## C11orf58 – Chromosome 11 open reading frame 58, Sus scrofa

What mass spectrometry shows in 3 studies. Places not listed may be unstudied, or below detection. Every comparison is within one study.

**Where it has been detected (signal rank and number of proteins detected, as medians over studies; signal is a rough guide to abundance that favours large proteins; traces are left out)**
• longissimus dorsi muscle; no. 1900 of 5100 (1 study)
• granulosa cells; no. 2200 of 4300 (1 study)
• ileum; no. 2200 of 3300 (1 study)
• proximal colon; no. 2300 of 3500 (1 study)

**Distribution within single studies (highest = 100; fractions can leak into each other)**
• jejunum 100, proximal colon 68, distal colon 32

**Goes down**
• 6 months vs 0 months old, small-body Lijiang pigs [longissimus dorsi muscle of small-body Lijiang pigs]: 1.6x (n=3)

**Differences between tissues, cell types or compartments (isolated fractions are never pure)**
• distal colon vs proximal colon [gastrointestinal mucus of adult pig]: 2.2x lower (n=3)